**Mus musculus Stk10 Serine/threonine-protein kinase 10**

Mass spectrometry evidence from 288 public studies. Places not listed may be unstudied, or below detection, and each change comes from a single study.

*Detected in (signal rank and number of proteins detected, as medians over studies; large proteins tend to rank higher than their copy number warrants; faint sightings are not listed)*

• induced regulatory T cells | #120 of 3800 (1 study)
• naive CD4+ T cells | #250 of 3500 (4 studies, 210 to 570)
• activated CD4+ T cells | #310 of 4600 (2 studies, 280 to 340)
• γδT17 cells | #440 of 6100 (1 study)
• B cells | #480 of 6000 (3 studies, 420 to 690)
• naive CD8+ T cells | #430 of 4700 (2 studies, 400 to 460)
• bone marrow neutrophils | #430 of 4000 (3 studies, 320 to 820)
• bone marrow monocytes | #470 of 4100 (1 study)
• lung neutrophils | #480 of 4000 (2 studies, 470 to 500)
• dorsal root ganglion macrophages | #330 of 1900 (1 study)
• Hepa 1-6 cells | #690 of 7800 (1 study)
• spleen B cells | #630 of 5900 (2 studies, 500 to 760)
• T cells | #600 of 5100 (4 studies, 160 to 1100)
• lymph node T cells | #730 of 7000 (1 study)
• ML-1 cells | #740 of 7000 (1 study)
• Th2 cells | #760 of 7200 (2 studies, 670 to 840)
• peritoneal exudate cells | #640 of 4700 (1 study)
• CD8+ T cells | #800 of 6500 (14 studies, middle half 670 to 1300)
• marginal zone B cells | #720 of 4900 (1 study)
• splenic marginal zone B cells | #720 of 4900 (1 study)
• bone marrow inflammatory monocytes | #920 of 6700 (1 study)
• CD4+ T cells | #880 of 6100 (9 studies, middle half 370 to 1100)
• alveolar macrophages | #760 of 4000 (1 study)
• T-cell blasts | #800 of 4100 (1 study)
• blood basophils | #770 of 3700 (1 study)
• blood myeloid cells | #1000 of 6000 (1 study)
• liver-recruited macrophages | #890 of 4600 (1 study)
• bone marrow pro/pre-B cells | #850 of 4200 (1 study)
• corpus callosum | #900 of 4500 (1 study)
• dendritic cells | #320 of 560 (1 study)
• cytotoxic T cells | #1200 of 6600 (5 studies, 970 to 1300)
• peritoneal macrophages | #1200 of 6800 (1 study)
• activated B cells | #1300 of 7800 (2 studies)
• spleen | #1200 of 6300 (12 studies, middle half 670 to 1700)
• spinal cord macrophages | #1400 of 8400 (1 study)
• MH22a cells | #1200 of 6300 (1 study)
• peritoneal mast cells | #1100 of 4700 (1 study)
• blood progenitor cells | #1400 of 8300 (1 study)
• synovial fluid | #710 of 2000 (1 study)
• mast cells | #1300 of 6600 (1 study)
• E0771 cells | #1300 of 6000 (1 study)
• activated splenocytes | #1200 of 5000 (1 study)
• N9 microglia | #1300 of 6300 (1 study)
• splenic CD4+ T cells | #690 of 1700 (1 study)
• B16-F10 cells | #1500 of 7400 (1 study)
• Th17 cells | #1200 of 4600 (2 studies, 440 to 1900)
• lung tumor | #1300 of 5500 (1 study)
• natural killer cells | #1200 of 4600 (2 studies, 340 to 2100)
• hematopoietic progenitor cells | #1600 of 6600 (1 study)
• thymus | #1700 of 7800 (3 studies, 1200 to 2800)
• immortalized bone marrow-derived macrophages | #1300 of 4400 (5 studies, 550 to 3500)
• Hoxb8-derived macrophages | #1400 of 5100 (2 studies, 1400 to 1500)
• AML cells | #1500 of 5600 (1 study)
• preosteoclasts | #1500 of 5600 (1 study)
• splenic red pulp macrophages | #1700 of 6400 (1 study)
• fetal liver HSPCs | #1300 of 3800 (1 study)
• J774A.1 cells | #1600 of 5900 (1 study)
• lineage-negative bone marrow cells | #1300 of 4000 (1 study)
• monocytic MDSCs | #920 of 1900 (1 study)
• bone marrow | #1400 of 4400 (4 studies, 980 to 2000)
• femur | #1800 of 6200 (1 study)
• bone marrow-derived dendritic cells (Mus musculus with Murine coronavirus) | #1100 of 2600 (1 study)
• microglia | #1800 of 6100 (8 studies, middle half 1500 to 2000)
• BMA3.1A7 cells | #1700 of 5500 (1 study)
• Hoxb8-derived neutrophils | #1400 of 3900 (1 study)
• colon epithelial cells | #2000 of 7300 (2 studies, 1900 to 2000)
• bone marrow-derived macrophages | #1800 of 5600 (10 studies, middle half 1200 to 2100)
• MutuDC cells | #1900 of 6400 (1 study)
• forearm bone | #1900 of 6400 (1 study)
• pelvis | #1900 of 6100 (1 study)
• RAW264.7 cells | #1800 of 5100 (4 studies, 600 to 2100)
• cultured microglia | #2100 of 7000 (1 study)
• activated T cells | #1200 of 2300 (1 study)
• macrophages | #1900 of 5500 (2 studies, 1600 to 2200)
• gonadal adipose tissue | #2100 of 6400 (1 study)
• bone marrow-derived dendritic cells | #1400 of 2900 (2 studies, 1100 to 1700)
• large intestine | #2200 of 7300 (1 study)
• gonadal white adipocytes | #2400 of 7600 (1 study)
• visceral adipose tissue | #2600 of 8700 (1 study)
• immortalized macrophages | #1600 of 3400 (2 studies, 1300 to 2000)
• podocytes | #2400 of 7400 (1 study)
• cortical astrocytes | #2300 of 6500 (1 study)
• B16 cells | #2200 of 5600 (1 study)
• preMegE bone marrow progenitors | #1900 of 4200 (1 study)
• kidney abscess (Mus musculus with Staphylococcus aureus) | #1400 of 2100 (1 study)
• glomeruli | #3000 of 9700 (1 study)
• C2C12 cells | #2400 of 6100 (2 studies, 2300 to 2400)
• glomerular endothelial cells | #1900 of 4000 (1 study)
• sciatic nerve | #2300 of 5500 (6 studies, 1400 to 3300)
• NIH-3T3 cells | #2200 of 4900 (7 studies, 1200 to 3600)
• calvaria | #2100 of 4600 (1 study)
• peripheral nerve | #1700 of 2900 (1 study)
• subcutaneous adipose tissue | #3000 of 8700 (1 study)
• lung | #2400 of 5700 (16 studies, middle half 1800 to 3300)
• leukemia stem cells | #2500 of 6100 (2 studies, 1800 to 3300)
• pre-B cells | #1800 of 3000 (2 studies, 1700 to 1900)
• fibroblasts | #2900 of 7900 (1 study)
• heart left ventricle | #2400 of 5100 (2 studies, 1800 to 3000)
• granulosa cells | #1900 of 3200 (1 study)
• liver sinusoidal endothelial cells | #2700 of 6500 (1 study)
• small intestine | #2700 of 6000 (2 studies, 2200 to 3200)
• brown adipose tissue | #2700 of 6000 (3 studies, 2100 to 3900)
• testis | #3000 of 7200 (5 studies, 1600 to 4600)
• mesangial cells | #2100 of 3500 (1 study)
• right atrium | #2600 of 5500 (1 study)
• forebrain | #3100 of 7600 (1 study)
• bEnd.3 cells | #2600 of 5300 (2 studies, 2300 to 2900)
• nucleus pulposus | #2400 of 4300 (1 study)
• spleen T cells | #2100 of 3300 (1 study)
• colon epithelium (Mus musculus with Citrobacter rodentium) | #2900 of 6300 (1 study)
• RAW264.7 cells (Mus musculus with Streptococcus suis) | #1900 of 2800 (1 study)
• LM3 cells | #2800 of 5800 (1 study)
• colon | #3300 of 8200 (4 studies, 1900 to 5800)
• right ventricle | #2600 of 5100 (1 study)
• left atrium | #2700 of 5500 (1 study)
• Ba/F3 cells | #2700 of 5300 (2 studies, 2400 to 3000)
• epididymal white adipose tissue | #2800 of 5500 (2 studies, 1700 to 3900)
• intestinal crypts | #2400 of 4100 (1 study)
• stomach | #3300 of 7100 (1 study)
• NSC-34 cells | #3100 of 6300 (1 study)
• ovary | #3300 of 6900 (2 studies, 2200 to 4400)
• lung fibroblasts | #3400 of 7100 (1 study)
• diaphragm | #3200 of 6100 (1 study)
• intestine | #3500 of 7600 (3 studies, 2400 to 5100)
• heart | #2800 of 4700 (8 studies, middle half 2200 to 3300)
• LLC cells | #3000 of 5500 (1 study)
• kidney glomerulus | #3800 of 8800 (1 study)
• preCFU-E bone marrow progenitors | #2700 of 4400 (1 study)
• BV-2 cells | #3300 of 6200 (3 studies, 2300 to 5000)
• hepatoma cells | #3900 of 8600 (1 study)
• left ventricle | #3000 of 5200 (2 studies, 2200 to 3800)
• Hoxb8 progenitor cells | #2900 of 4800 (1 study)
• spinal cord | #3600 of 6900 (1 study)
• liver | #3900 of 7000 (14 studies, middle half 2900 to 4600)
• dorsal root ganglion | #4100 of 7900 (3 studies, 1600 to 5100)
• cancer-associated fibroblasts | #3500 of 5500 (1 study)
• embryonic fibroblasts | #4000 of 6900 (11 studies, middle half 3000 to 4400)
• subcutaneous white adipose tissue | #3800 of 6100 (3 studies, 2200 to 4100)
• embryo head | #4200 of 7400 (1 study)
• cardiomyocytes | #3600 of 5500 (1 study)
• adipose tissue | #4000 of 6500 (1 study)
• glomerulus | #4000 of 6300 (3 studies, 3700 to 4200)
• striatum | #4600 of 8300 (2 studies, 3900 to 5400)
• spermatogonia | #4400 of 7300 (1 study)
• thoracic aorta | #4600 of 7900 (1 study)
• embryonic stem cells | #4400 of 7200 (3 studies, 3900 to 4900)
• retina | #4600 of 7300 (1 study)
• spermatocytes | #4500 of 7000 (1 study)
• ileum | #4200 of 6100 (1 study)
• intestinal epithelial cells | #4700 of 7300 (1 study)
• kidney | #5000 of 7900 (5 studies, 3200 to 5800)
• IMG microglial cells | #5000 of 7700 (2 studies, 4900 to 5100)
• brain | #5200 of 8400 (4 studies, 3900 to 6400)
• pancreatic cancer cells | #4800 of 7100 (1 study)
• brain endothelial cells | #5000 of 7200 (1 study)

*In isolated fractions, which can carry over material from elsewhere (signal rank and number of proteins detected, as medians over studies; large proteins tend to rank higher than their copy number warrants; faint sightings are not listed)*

• T-cell blasts, T-cell immunological synaptosomes | #76 of 3300 (1 study)
• T-cell blasts, exosomes | #140 of 3100 (1 study)
• cytotoxic T cells, extracellular vesicles | #120 of 1100 (2 studies, 80 to 150)
• bone marrow neutrophils, neutrophil extracellular traps | #610 of 4600 (1 study)
• bone marrow neutrophils, neutrophil extracellular traps (Mus musculus with SFTS virus) | #740 of 4200 (1 study)
• bone marrow, cytoplasm | #1100 of 7300 (1 study)
• bone marrow, membranes | #1200 of 8500 (1 study)
• heart left ventricle, soluble fraction | #1600 of 5500 (1 study)

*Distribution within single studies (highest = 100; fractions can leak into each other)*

• spleen 100, thymus 50, lung 17
• cultured microglia 100, microglia 84, BV-2 cells 12
• bone marrow 100, spleen 81, lung 61, gonadal adipose tissue 46, down to brain 21
• sciatic nerve 100, dorsal root ganglion 35, paw skin 17, dorsal spinal cord 12
• fractions of 4T1 cells: small extracellular vesicles 100, motile vesicles 73, blebbisomes 45, large extracellular vesicles 31, down to 2800 g pellet 10

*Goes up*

• MYCi361 vs untreated, both activated — primary B cells from mouse lymph nodes — 1.5× (n=3)
• Compound 27 Elovl1 inhibitor (5 days) vs vehicle — cytoplasmic fraction of bone marrow cells from INR leukemic mice co-cultured with bone marrow endothelial cells — 2× (n=3)
• high-fat diet vs normal chow diet — interscapular brown adipose tissue of mice — 1.4× (n=4)
• day 3 vs day 0 of reprogramming, CYLD-deficient — mouse embryonic fibroblasts and early iPSC colonies during reprogramming with Yamanaka factors — 1.6× (n=3)
• 8 weeks high-fat diet vs 8 weeks regular chow — epididymal visceral white adipose tissue of mice — 3× (n=5)
• 4 weeks high-fat diet then 4 weeks chow vs 8 weeks regular chow — epididymal visceral white adipose tissue of mice — 2.6× (n=5)
• medium from Atg7 knockout adipocytes vs medium from wild type adipocytes, both on high-fat diet — medium conditioned for 24 h by gonadal white adipose tissue adipocytes from high-fat-diet-fed mice — 1.5× (n=4)
• 6-AN/Cys@ZIF-8 (24 h) vs untreated — mouse Hepa1-6 hepatoma cells — 1.9× (n=4)
• day 4 neutrophils vs day 0 progenitors, control cells — neutrophils differentiated from mouse Hoxb8 cells for 4 days vs mouse Hoxb8 cell-derived progenitors, before differentiation — 3.5× (n=3)
• LPS (24 h) vs untreated, in wild type cells — immortalized adult-derived mouse microglial (IMG) cells — 1.6× (n=3)
• Pam3CSK4 (100 ng/mL, 6 h) vs untreated — immortalized bone-marrow-derived macrophages from mice — 2.6× (n=3)
• transfected Kdo2-lipid A (1 ng/mL, 24 h) vs untreated — immortalized bone-marrow-derived macrophages from mice — 2.1× (n=3)
• Pam3CSK4 priming then transfected Kdo2-lipid A vs untreated — immortalized bone-marrow-derived macrophages from mice — 2.1× (n=3)
• Pam3CSK4 priming then transfected lipid IVa vs untreated — immortalized bone-marrow-derived macrophages from mice — 2.1× (n=3)
• CDAHFD vs regular chow — liver of mice — 2.3× (n=6)
• CCl4 vs olive oil control — liver of male C57BL/6 mice — 1.5× (n=3)
• hepatocyte Tsc1 knockout with RagA GTP vs wild type — livers of adult female mice after 24 h fasting — 2× (n=4)
• hepatocyte-specific Atg7 knockout vs control — cytoplasmic fraction of livers from 3-month-old C57BL/6 mice — 8.5×
• hepatocyte Atg7 knockout with p62 S351A vs control — cytoplasmic fraction of livers from 3-month-old C57BL/6 mice — 3×
• fast food-mimicking diet vs low-fat diet, both at 22 °C for 16 weeks — liver of adult male mice — 3.8× (n=6)
• high-fat diet vs normal chow diet — liver of mice — 2.1× (n=8)
• tirapazamine-resistant subline (kept in 5 µM tirapazamine) vs parental line — mouse MH22a hepatoma cells — 1.6× (n=3)
• 8F mini-oocytes (day 21) vs in vivo fully grown oocytes — oocyte-like cells (mini-oocytes) induced in culture from mouse embryonic stem cells vs fully grown oocytes collected from ovaries of mice — 1.7× (n=3)
• valinomycin vs vehicle — mouse NIH-3T3 fibroblasts — 2.6× (n=3)
• cerulein-induced acute pancreatitis vs sham — pancreas of mice — 2.2× (n=6)
• LPS vs untreated, in ROSA control knockout cells — RAW264.7-Dox-Cas9 mouse macrophage cells with Cas9 induced by doxycycline — 2× (n=3)
• high-fat diet, L-NAME and chronic hypoxia vs standard chow diet — right ventricle of adult mice — 1.5× (n=4)
• chronic hypoxia added to high-fat diet and L-NAME vs high-fat diet and L-NAME alone — right ventricle of adult mice — 1.7× (n=5)
• 4 weeks vs 1 week of age — spleen of C57BL/6J mice — 2.3× (n=10)
• high-fat diet in low responders vs control diet — visceral white adipose tissue of adult male C57BL/6 mice — 2× (n=6)

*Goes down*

• LPS + IL-4 stimulation vs naive — primary B cells from mouse lymph nodes, activated in culture — 2.5× (n=3)
• activated vs naive — primary B cells from mouse lymph nodes — 3.6× (n=3)
• LPS and IL-4 (24 h) vs naive — CD19+ B cells sorted from lymph nodes of adult C57BL/6 mice — 2.8× (n=3)
• anti-CD40 + IL-4 (40 h) vs naive — B cells purified from lymph nodes of adult C57BL/6 mice — 3× (n=3)
• anti-IgM (40 h) vs naive — B cells purified from lymph nodes of adult C57BL/6 mice — 2.8× (n=3)
• anti-IgM + anti-CD40 (40 h) vs naive — B cells purified from lymph nodes of adult C57BL/6 mice — 3.6× (n=3)
• anti-IgM + anti-CD40 + IL-4 (40 h) vs naive — B cells purified from lymph nodes of adult C57BL/6 mice — 4.7× (n=3)
• anti-IgM + IL-4 (40 h) vs naive — B cells purified from lymph nodes of adult C57BL/6 mice — 3.9× (n=3)
• methyl beta-cyclodextrin (24 h) vs vehicle — membrane fraction of bone marrow cells from INR leukemic mice cultured ex vivo — 1.5× (n=3)
• chronic inflammation vs control, in CD11b-low precursors — Ly6C-high CD11b-low monocytes (homeostatic osteoclast precursors) sorted from bone marrow of mice — 1.5× (n=4)
• CD3/CD28 activation for 24 h vs non-stimulated, empty vector — primary CD4+ T cells from mice transduced with an empty vector — 2× (n=4)
• CD3/CD28 activation for 48 h vs non-stimulated, empty vector — primary CD4+ T cells from mice transduced with an empty vector — 2.7× (n=4)
• CD3/CD28 stimulation for 48 h vs not stimulated, Foxk1 knockout — CD8+ T cells from wild-type mice — 2.4× (n=4)
• wild-type C. rodentium-attached cells (6 dpi) vs uninfected — EpCAM+ colonic epithelial cells sorted from distal colon of C57BL/6 mice — 6.6× (n=3)
• CRM12 C. rodentium-attached cells (6 dpi) vs uninfected — EpCAM+ colonic epithelial cells sorted from distal colon of C57BL/6 mice — 4.9× (n=3)
• 2i + LIF medium vs serum + LIF medium — 46C mouse embryonic stem cells — 1.8× (n=2)
• 120 h vs 0 h — mouse embryonic stem cell-derived gastruloids — 1.7× (n=3)
• 96 h vs 0 h — mouse embryonic stem cell-derived gastruloids — 1.9× (n=3)
• wild-type Citrobacter rodentium infection vs uninfected — intestinal epithelial cells isolated from the colon of mice — 1.6× (n=2)
• 4 weeks vs 1 week of age — kidney of C57BL/6J mice — 1.6× (n=10)
• NPLC0393 vs no NPLC0393, both with CCl4 — liver of male C57BL/6 mice — 1.4× (n=3)
• 4 weeks vs 1 week of age — liver of C57BL/6J mice — 1.9× (n=10)
• p62 S351A knock-in vs p62 wild type, both with hepatocyte Atg7 knockout — cytoplasmic fraction of livers from 3-month-old C57BL/6 mice — 2.8×
• p62 T352A knock-in vs p62 wild type, both with hepatocyte Atg7 knockout — cytoplasmic fraction of livers from 3-month-old C57BL/6 mice — 5.6×
• treadmill exercise training vs sedentary, both on a high-fat diet — liver of mice — 1.5× (n=8)
• APP NL-G-F knock-in vs wild type, 12 months old — CD11b-positive microglia isolated from cerebrum of mice — 2.3× (n=3)
• 4F mini-oocytes (day 21) vs in vivo fully grown oocytes — oocyte-like cells (mini-oocytes) induced in culture from mouse embryonic stem cells vs fully grown oocytes collected from ovaries of mice — 3.7× (n=3)
• 24 h activation with anti-CD3/CD28 vs resting, young mice — naive CD4+ T cells purified from spleens of mice — 2× (n=3)
• Erk1 R84H vs wild-type Erk1, day 1 — NIH3T3 mouse fibroblast stable clones expressing human Erk1 — 2.2× (n=3)
• Erk1 R84S vs wild-type Erk1, day 3 — NIH3T3 mouse fibroblast stable clones expressing human Erk1 — 1.8× (n=3)
• Erk1 R84H vs wild-type Erk1, day 3 — NIH3T3 mouse fibroblast stable clones expressing human Erk1 — 1.9× (n=3)
• zygotene vs leptotene spermatocytes — sorted male germ cells from mouse testis — 3.9× (n=3)

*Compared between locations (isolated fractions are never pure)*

• MoVes vs large EVs — extracellular vesicles from mouse 4T1 breast cancer cells — 2× higher (n=3)
• CD11b-high vs CD11b-low precursors, both from control mice — Mus musculus bone marrow monocytes — 1.7× higher (n=4)
• distal vs proximal colon epithelium — Mus musculus — 1.6× lower (n=4)
• lung vs liver — Mus musculus membranes — 8.2× lower (n=3)
• lung vs liver, ZT7 — Mus musculus nuclear extract — 2.8× higher (n=3)
• sorted mast cells vs total peritoneal exudate cells — Mus musculus — 2× lower (n=6)
• pDC vs cDC2 — Mus musculus — 1.6× lower (n=4)
• preCFU-E vs preMegE, both wild type — Mus musculus — 1.8× lower (n=3)
• TIS vs parental cell lysate — Mus musculus T-cell blasts — 25× higher (n=3)
• exosomes vs parental cell lysate — Mus musculus T-cell blasts — 20× higher (n=3)
• exosomes vs parental cell lysate — Mus musculus T-cell blasts — 6× higher (n=3)
• thymus vs spleen — Mus musculus — 2.3× lower (n=3)

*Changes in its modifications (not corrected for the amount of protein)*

• S13 phosphorylation (O55098): HBSS starvation (1 h) vs fed DMEM, in ULK1-re-expressing cells — ULK1/ULK2 double knockout mouse embryonic fibroblasts — 1.5× lower (n=5)
• S13 phosphorylation (O55098): day 3 vs day 1 after plating, Erk1 R84H — mouse NIH3T3 cell clones stably expressing human Erk1 — 5× lower (n=3)
• S13 phosphorylation (O55098): BVD-523 vs no inhibitor, Erk1 R84S, day 3 — mouse NIH3T3 cell clones stably expressing human Erk1 — 3.7× lower (n=3)
• S20 phosphorylation (O55098): TNF vs untreated, both insulin-stimulated — mouse 3T3-L1 adipocytes differentiated in culture — 1.8× higher (n=4)
• S20 phosphorylation (O55098): HBSS starvation (1 h) vs fed DMEM, in ULK1-re-expressing cells — ULK1/ULK2 double knockout mouse embryonic fibroblasts — 1.6× lower (n=5)
• S416 phosphorylation (O55098): Fgfr2 lacking exon 18 overexpression vs GFP — mouse NMuMG mammary epithelial cells stably expressing the indicated construct — 1.6× lower (n=4)
• S416 phosphorylation (O55098): Fgfr2 lacking exon 18 vs full-length Fgfr2 — mouse NMuMG mammary epithelial cells stably expressing the indicated construct — 1.5× lower (n=4)
• S416 phosphorylation (O55098): Fgfr2 lacking exon 18 fused to Bicc1 vs full-length Fgfr2 fused to Bicc1 — mouse NMuMG mammary epithelial cells stably expressing the indicated construct — 2× lower (n=3)
• S437 phosphorylation (O55098): TNF vs untreated, both insulin-stimulated — mouse 3T3-L1 adipocytes differentiated in culture — 1.9× higher (n=4)
• S437 phosphorylation (O55098): 4OHT induction of cRAF-ErT2 (2 h) vs non-induced, both with DMSO — Erk1-knockout, Erk2-null mouse embryonic stem cells expressing analogue-sensitive Erk2 Q103A and inducible cRAF-ErT2 — 1.7× higher (n=3)
• S449 phosphorylation (O55098): LY2090314 (100 nM, 20 min) vs DMSO — mouse 3T3-L1 adipocytes differentiated in culture — quantified only in DMSO control (n=4)
• S454 phosphorylation (O55098): day 3 vs day 1 after plating, Erk1 R84H — mouse NIH3T3 cell clones stably expressing human Erk1 — 2.1× higher (n=3)
• S513 phosphorylation (O55098): JAK2 V617F vs wild-type JAK2, both untreated — mouse Ba/F3 pro-B cells expressing JAK2 — 2× higher (n=4)
• S513 phosphorylation (O55098): ruxolitinib and EPO vs EPO alone, wild-type JAK2 — mouse Ba/F3 pro-B cells expressing JAK2 — 2.6× lower (n=4)
• S513 phosphorylation (O55098): pilocarpine-induced status epilepticus vs mock treatment, both 24 h after, diazepam given to both — hippocampus of adult male C57BL/6N mice — 1.4× higher (n=4)
• T950 phosphorylation (O55098): insulin (100 nM, 10 min) vs no insulin, in dexamethasone-treated cells — mouse 3T3-L1 adipocytes differentiated in culture — quantified only in dex insulin (n=4)
• T950 phosphorylation (O55098): JAK2 V617F vs wild-type JAK2, both untreated — mouse Ba/F3 pro-B cells expressing JAK2 — 1.9× higher (n=4)
• T950 phosphorylation (O55098): EPO vs untreated, wild-type JAK2 — mouse Ba/F3 pro-B cells expressing JAK2 — 2.5× higher (n=4)
• T950 phosphorylation (O55098): ruxolitinib and EPO vs EPO alone, wild-type JAK2 — mouse Ba/F3 pro-B cells expressing JAK2 — 2.4× lower (n=4)
• T950 phosphorylation (O55098): pilocarpine-induced status epilepticus vs mock treatment, both 4 h after, diazepam given to both — hippocampus of adult male C57BL/6N mice — 1.4× higher (n=4)
• T950 phosphorylation (O55098): 450 mOsm/l medium vs 350 mOsm/l control, both at 37 °C — quiescent primary lung fibroblasts from mice, grown to confluence in culture — 1.4× lower (n=2)
• Y649 phosphotyrosine (O55098): Fgfr2 lacking exon 18 vs full-length Fgfr2 — mouse NMuMG mammary epithelial cells stably expressing the indicated construct — 2× higher (n=3)